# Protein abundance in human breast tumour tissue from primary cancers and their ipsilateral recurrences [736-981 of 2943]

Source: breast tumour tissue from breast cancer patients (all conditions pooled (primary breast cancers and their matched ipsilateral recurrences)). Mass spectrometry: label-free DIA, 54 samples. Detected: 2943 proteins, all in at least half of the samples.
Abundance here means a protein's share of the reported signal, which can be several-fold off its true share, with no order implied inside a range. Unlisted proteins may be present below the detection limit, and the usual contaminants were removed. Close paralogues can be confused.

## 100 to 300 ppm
• ATP-binding cassette sub-family D member 3 (ABCD3) [P28288]
• ATP-binding cassette sub-family E member 1 (ABCE1) [P61221]
• Long-chain-fatty-acid--CoA ligase 1 (ACSL1) [P33121]
• Alpha-centractin (ACTR1A) [P61163]
• Actin-related protein 3B (ACTR3B) [Q9P1U1]
• Alcohol dehydrogenase class-3 (ADH5) [P11766]
• 1-acyl-sn-glycerol-3-phosphate acyltransferase alpha (AGPAT1) [Q99943]
• Anterior gradient protein 3 (AGR3) [Q8TD06]
• Activator of 90 kDa heat shock protein ATPase homolog 1 (AHSA1) [O95433]
• Adenylate kinase isoenzyme 1 (AK1) [P00568]
• Aflatoxin B1 aldehyde reductase member 2 (AKR7A2) [O43488]
• Delta-1-pyrroline-5-carboxylate dehydrogenase, mitochondrial (ALDH4A1) [P30038]
• Protein AMBP (AMBP) [P02760]
• Aminopeptidase N (ANPEP) [P15144]
• AP-1 complex subunit beta-1 (AP1B1) [Q10567]
• AP-2 complex subunit alpha-2 (AP2A2) [O94973]
• AP-2 complex subunit mu (AP2M1) [Q96CW1]
• AP-2 complex subunit sigma (AP2S1) [P53680]
• Apoptosis inhibitor 5 (API5) [Q9BZZ5]
• Apolipoprotein D (APOD) [P05090]
• Atlastin-3 (ATL3) [Q6DD88]
• ATP synthase peripheral stalk subunit b, mitochondrial (ATP5PB) [P24539]
• ATP synthase peripheral stalk subunit d, mitochondrial (ATP5PD) [O75947]
• Barrier-to-autointegration factor (BANF1) [O75531]
• Brain acid soluble protein 1 (BASP1) [P80723]
• Flavin reductase (NADPH) (BLVRB) [P30043]
• BRO1 domain-containing protein BROX (BROX) [Q5VW32]
• eIF5-mimic protein 2 (BZW1) [Q7L1Q6]
• Complement C1q subcomponent subunit B (C1QB) [P02746]
• Complement C1s subcomponent (C1S) [P09871]
• Complement component C8 gamma chain (C8G) [P07360]
• Calcyclin-binding protein (CACYBP) [Q9HB71]
• Calpain small subunit 1 (CAPNS1) [P04632]
• F-actin-capping protein subunit alpha-2 (CAPZA2) [P47755]
• Caveolae-associated protein 3 (CAVIN3) [Q969G5]
• HLA class II histocompatibility antigen gamma chain (CD74) [P04233]
• Chymase (CMA1) [P23946]
• Coatomer subunit epsilon (COPE) [O14579]
• COP9 signalosome complex subunit 8 (COPS8) [Q99627]
• Coatomer subunit zeta-1 (COPZ1) [P61923]
• Coronin-7 (CORO7) [P57737]
• Cytochrome c oxidase subunit 6C (COX6C) [P09669]
• Copine-1 (CPNE1) [Q99829]
• Lambda-crystallin homolog (CRYL1) [Q9Y2S2]
• Collagen triple helix repeat-containing protein 1 (CTHRC1) [Q96CG8]
• Catenin beta-1 (CTNNB1) [P35222]
• Dipeptidyl peptidase 1 (CTSC) [P53634]
• Cathepsin Z (CTSZ) [Q9UBR2]
• CYFIP-related Rac1 interactor B (CYRIB) [Q9NUQ9]
• Acyl-CoA-binding protein (DBI) [P07108]
• m7GpppX diphosphatase (DCPS) [Q96C86]
• Putative hydrolase DDAH2 (DDAH2) [O95865]
• Dynamin-2 (DNM2) [P50570]
• Aspartyl aminopeptidase (DNPEP) [Q9ULA0]
• Dedicator of cytokinesis protein 8 (DOCK8) [Q8NF50]
• Dolichol-phosphate mannosyltransferase subunit 1 (DPM1) [O60762]
• Dipeptidyl peptidase 2 (DPP7) [Q9UHL4]
• Dual specificity protein phosphatase 23 (DUSP23) [Q9BVJ7]
• Enoyl-CoA delta isomerase 1, mitochondrial (ECI1) [P42126]
• Enoyl-CoA delta isomerase 2 (ECI2) [O75521]
• Eukaryotic translation initiation factor 4 gamma 2 (EIF4G2) [P78344]
• Eukaryotic translation initiation factor 4 gamma 3 (EIF4G3) [O43432]
• Eukaryotic translation initiation factor 4H (EIF4H) [Q15056]
• Emerin (EMD) [P50402]
• Beta-enolase (ENO3) [P13929]
• RNA-binding protein EWS (EWSR1) [Q01844]
• Ezrin (EZR) [P15311]
• Constitutive coactivator of PPAR-gamma-like protein 1 (FAM120A) [Q9NZB2]
• Ubiquitin-like FUBI-ribosomal protein eS30 fusion protein (FAU) [P62861]
• rRNA 2'-O-methyltransferase fibrillarin (FBL) [P22087]
• Peptidyl-prolyl cis-trans isomerase FKBP2 (FKBP2) [P26885]
• Peptidyl-prolyl cis-trans isomerase FKBP3 (FKBP3) [Q00688]
• Protein flightless-1 homolog (FLII) [Q13045]
• Ras GTPase-activating protein-binding protein 1 (G3BP1) [Q13283]
• ATPase GET3 (GET3) [O43681]
• Glutamine--fructose-6-phosphate aminotransferase [isomerizing] 1 (GFPT1) [Q06210]
• Gamma-glutamylcyclotransferase (GGCT) [O75223]
• Glyoxalase domain-containing protein 4 (GLOD4) [Q9HC38]
• N-acetylglucosamine-6-sulfatase (GNS) [P15586]
• Transmembrane glycoprotein NMB (GPNMB) [Q14956]
• Protein GPR107 (GPR107) [Q5VW38]
• Glyoxylate reductase/hydroxypyruvate reductase (GRHPR) [Q9UBQ7]
• Beta-glucuronidase (GUSB) [P08236]
• GDH/6PGL endoplasmic bifunctional protein (H6PD) [O95479]
• Very-long-chain (3R)-3-hydroxyacyl-CoA dehydratase 3 (HACD3) [Q9P035]
• Hematopoietic lineage cell-specific protein (HCLS1) [P14317]
• Beta-hexosaminidase subunit alpha (HEXA) [P06865]
• Beta-hexosaminidase subunit beta (HEXB) [P07686]
• 3-hydroxyisobutyrate dehydrogenase, mitochondrial (HIBADH) [P31937]
• 3-hydroxyisobutyryl-CoA hydrolase, mitochondrial (HIBCH) [Q6NVY1]
• Heterogeneous nuclear ribonucleoprotein A0 (HNRNPA0) [Q13151]
• Heterogeneous nuclear ribonucleoprotein D-like (HNRNPDL) [O14979]
• E3 ubiquitin-protein ligase HUWE1 (HUWE1) [Q7Z6Z7]
• Immunoglobulin heavy variable 3-74 (IGHV3-74) [A0A0B4J1X5]
• Immunoglobulin lambda variable 3-21 (IGLV3-21) [P80748]
• Scaffold protein ILK (ILK) [Q13418]
• Importin-5 (IPO5) [O00410]
• Inter-alpha-trypsin inhibitor heavy chain H3 (ITIH3) [Q06033]
• Lysine--tRNA ligase (KARS1) [Q15046]
• Uncharacterized protein KIAA1671 (KIAA1671) [Q9BY89]
• Kinesin-1 heavy chain (KIF5B) [P33176]
• Laminin subunit alpha-5 (LAMA5) [O15230]
• Glutathione S-transferase LANCL1 (LANCL1) [O43813]
• LEM domain-containing protein 2 (LEMD2) [Q8NC56]
• LIM domain and actin-binding protein 1 (LIMA1) [Q9UHB6]
• Lon protease homolog, mitochondrial (LONP1) [P36776]
• Lipoma-preferred partner (LPP) [Q93052]
• Leucine-rich repeat-containing protein 59 (LRRC59) [Q96AG4]
• Microtubule-actin cross-linking factor 1, isoforms 1/2/3/4/5 (MACF1) [Q9UPN3]
• Mitogen-activated protein kinase 1 (MAPK1) [P28482]
• Methionine adenosyltransferase 2 subunit beta (MAT2B) [Q9NZL9]
• NAD-dependent malic enzyme, mitochondrial (ME2) [P23368]
• Malectin (MLEC) [Q14165]
• Matrix metalloproteinase-14 (MMP14) [P50281]
• Myosin-11 (MYH11) [P35749]
• Unconventional myosin-Id (MYO1D) [O94832]
• Nucleosome assembly protein 1-like 1 (NAP1L1) [P55209]
• Nucleosome assembly protein 1-like 4 (NAP1L4) [Q99733]
• Nuclear autoantigenic sperm protein (NASP) [P49321]
• Arylamine N-acetyltransferase 1 (NAT1) [P18440]
• NADH dehydrogenase [ubiquinone] 1 alpha subcomplex subunit 13 (NDUFA13) [Q9P0J0]
• NADH dehydrogenase [ubiquinone] 1 alpha subcomplex subunit 9, mitochondrial (NDUFA9) [Q16795]
• NADH dehydrogenase [ubiquinone] flavoprotein 1, mitochondrial (NDUFV1) [P49821]
• Nuclear factor related to kappa-B-binding protein (NFRKB) [Q6P4R8]
• Protein Niban 2 (NIBAN2) [Q96TA1]
• Protein NipSnap homolog 1 (NIPSNAP1) [Q9BPW8]
• Nucleoside diphosphate kinase A (NME1) [P15531]
• Nucleoside diphosphate kinase 3 (NME3) [Q13232]
• Nucleolar protein 58 (NOP58) [Q9Y2X3]
• NSFL1 cofactor p47 (NSFL1C) [Q9UNZ2]
• RNA cytosine C(5)-methyltransferase NSUN2 (NSUN2) [Q08J23]
• ADP-sugar pyrophosphatase (NUDT5) [Q9UKK9]
• 2-oxoglutarate dehydrogenase complex component E1 (OGDH) [Q02218]
• Polyadenylate-binding protein 1 (PABPC1) [P11940]
• Platelet-activating factor acetylhydrolase IB subunit alpha2 (PAFAH1B2) [P68402]
• Pyruvate dehydrogenase E1 component subunit beta, mitochondrial (PDHB) [P11177]
• Pyridoxal-dependent decarboxylase domain-containing protein 1 (PDXDC1) [Q6P996]
• Pyridoxal kinase (PDXK) [O00764]
• Prefoldin subunit 2 (PFDN2) [Q9UHV9]
• Procollagen-lysine,2-oxoglutarate 5-dioxygenase 1 (PLOD1) [Q02809]
• Podocan (PODN) [Q7Z5L7]
• Protein phosphatase 1 regulatory subunit 7 (PPP1R7) [Q15435]
• cAMP-dependent protein kinase type II-alpha regulatory subunit (PRKAR2A) [P13861]
• Protein arginine N-methyltransferase 1 (PRMT1) [Q99873]
• Pre-mRNA-processing factor 19 (PRPF19) [Q9UMS4]
• Pre-mRNA-processing factor 6 (PRPF6) [O94906]
• Proteasome subunit alpha type-4 (PSMA4) [P25789]
• Proteasome subunit beta type-2 (PSMB2) [P49721]
• Proteasome subunit beta type-4 (PSMB4) [P28070]
• 26S proteasome non-ATPase regulatory subunit 12 (PSMD12) [O00232]
• Paraspeckle component 1 (PSPC1) [Q8WXF1]
• Ras-related protein Rab-10 (RAB10) [P61026]
• Ras-related protein Rab-18 (RAB18) [Q9NP72]
• Ras-related protein Rab-5C (RAB5C) [P51148]
• Protein RCC2 (RCC2) [Q9P258]
• Reticulocalbin-1 (RCN1) [Q15293]
• Reticulocalbin-3 (RCN3) [Q96D15]
• Antiviral innate immune response receptor RIG-I (RIGI) [O95786]
• E3 ubiquitin-protein ligase RNF213 (RNF213) [Q63HN8]
• RNA-binding protein RO60 (RO60) [P10155]
• Large ribosomal subunit protein eL21 (RPL21) [P46778]
• Large ribosomal subunit protein eL38 (RPL38) [P63173]
• Large ribosomal subunit protein uL2 (RPL8) [P62917]
• Small ribosomal subunit protein uS12 (RPS23) [P62266]
• RNA transcription, translation and transport factor protein (RTRAF) [Q9Y224]
• Small COPII coat GTPase SAR1A (SAR1A) [Q9NR31]
• SAP domain-containing ribonucleoprotein (SARNP) [P82979]
• Serine--tRNA ligase, cytoplasmic (SARS1) [P49591]
• Saccharopine dehydrogenase-like oxidoreductase (SCCPDH) [Q8NBX0]
• Signal peptidase complex catalytic subunit SEC11A (SEC11A) [P67812]
• Protein transport protein Sec23A (SEC23A) [Q15436]
• SEC23-interacting protein (SEC23IP) [Q9Y6Y8]
• Kallistatin (SERPINA4) [P29622]
• Splicing factor 3A subunit 1 (SF3A1) [Q15459]
• Sideroflexin-3 (SFXN3) [Q9BWM7]
• SH3 domain-binding glutamic acid-rich-like protein 3 (SH3BGRL3) [Q9H299]
• Mitochondrial 2-oxoglutarate/malate carrier protein (SLC25A11) [Q02978]
• Electrogenic aspartate/glutamate antiporter SLC25A13, mitochondrial (SLC25A13) [Q9UJS0]
• ADP/ATP translocase 2 (SLC25A5) [P05141]
• Small nuclear ribonucleoprotein E (SNRPE) [P62304]
• Sorting nexin-3 (SNX3) [O60493]
• Sorting nexin-9 (SNX9) [Q9Y5X1]
• Sorbitol dehydrogenase (SORD) [Q00796]
• Signal recognition particle 14 kDa protein (SRP14) [P37108]
• Single-stranded DNA-binding protein, mitochondrial (SSBP1) [Q04837]
• Translocon-associated protein subunit alpha (SSR1) [P43307]
• Stathmin (STMN1) [P16949]
• Stomatin (STOM) [P27105]
• Succinate--CoA ligase [GDP-forming] subunit beta, mitochondrial (SUCLG2) [Q96I99]
• Inactive C-alpha-formylglycine-generating enzyme 2 (SUMF2) [Q8NBJ7]
• Tropomodulin-3 (TMOD3) [Q9NYL9]
• Transportin-1 (TNPO1) [Q92973]
• Mitochondrial import receptor subunit TOM40 homolog (TOMM40) [O96008]
• Tropomyosin alpha-3 chain (TPM3) [P06753]
• E3 ubiquitin/ISG15 ligase TRIM25 (TRIM25) [Q14258]
• Translin (TSN) [Q15631]
• Thiosulfate sulfurtransferase (TST) [Q16762]
• Tubulin--tyrosine ligase-like protein 12 (TTLL12) [Q14166]
• Tubulin alpha-4A chain (TUBA4A) [P68366]
• Twinfilin-1 (TWF1) [Q12792]
• Thioredoxin domain-containing protein 17 (TXNDC17) [Q9BRA2]
• Ubiquitin-like modifier-activating enzyme 6 (UBA6) [A0AVT1]
• Cytochrome b-c1 complex subunit 7 (UQCRB) [P14927]
• Vesicle-associated membrane protein-associated protein A (VAPA) [Q9P0L0]
• von Willebrand factor (VWF) [P04275]
• Actin-binding protein WASF2 (WASF2) [Q9Y6W5]
• WD repeat-containing protein 91 (WDR91) [A4D1P6]
• Xaa-Pro aminopeptidase 1 (XPNPEP1) [Q9NQW7]
• Exportin-1 (XPO1) [O14980]

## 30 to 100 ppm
• 3-ketoacyl-CoA thiolase, peroxisomal (ACAA1) [P09110]
• GTP:AMP phosphotransferase AK3, mitochondrial (AK3) [Q9UIJ7]
• Delta-aminolevulinic acid dehydratase (ALAD) [P13716]
• V-type proton ATPase subunit E 1 (ATP6V1E1) [P36543]
• COP9 signalosome complex subunit 4 (COPS4) [Q9BT78]
• Cysteine-rich protein 2 (CRIP2) [P52943]
• Adapter molecule crk (CRK) [P46108]
• ATP-dependent RNA helicase DDX3X (DDX3X) [O00571]
• EH domain-containing protein 1 (EHD1) [Q9H4M9]
• Eukaryotic translation initiation factor 3 subunit D (EIF3D) [O15371]
• Endoplasmic reticulum resident protein 44 (ERP44) [Q9BS26]
• Flotillin-1 (FLOT1) [O75955]
• GDP-L-fucose synthase (GFUS) [Q13630]
• Glutaredoxin-1 (GLRX) [P35754]
• Mannose-1-phosphate guanylyltransferase catalytic subunit beta (GMPPB) [Q9Y5P6]
• Host cell factor 1 (HCFC1) [P51610]
• Heterogeneous nuclear ribonucleoprotein H (HNRNPH1) [P31943]
• LIM and cysteine-rich domains protein 1 (LMCD1) [Q9NZU5]
• Lymphocyte-specific protein 1 (LSP1) [P33241]
• Nucleoside diphosphate kinase B (NME2) [P22392]
• Polyadenylate-binding protein 4 (PABPC4) [Q13310]
• Protein mono-ADP-ribosyltransferase PARP4 (PARP4) [Q9UKK3]
• Proliferating cell nuclear antigen (PCNA) [P12004]
• ATP-dependent 6-phosphofructokinase, platelet type (PFKP) [Q01813]
• Perilipin-4 (PLIN4) [Q96Q06]
• Ran-specific GTPase-activating protein (RANBP1) [P43487]
• Sec1 family domain-containing protein 1 (SCFD1) [Q8WVM8]
• Splicing factor 3B subunit 2 (SF3B2) [Q13435]
• Amino acid transporter heavy chain SLC3A2 (SLC3A2) [P08195]
• Band 3 anion transport protein (SLC4A1) [P02730]
• SRA stem-loop-interacting RNA-binding protein, mitochondrial (SLIRP) [Q9GZT3]
• Spermidine synthase (SRM) [P19623]
• Stomatin-like protein 2, mitochondrial (STOML2) [Q9UJZ1]
• Tapasin (TAPBP) [O15533]
• Lamina-associated polypeptide 2, isoforms beta/gamma (TMPO) [P42167]
• Thioredoxin-like protein 1 (TXNL1) [O43396]
• Ubiquitin-conjugating enzyme E2 K (UBE2K) [P61086]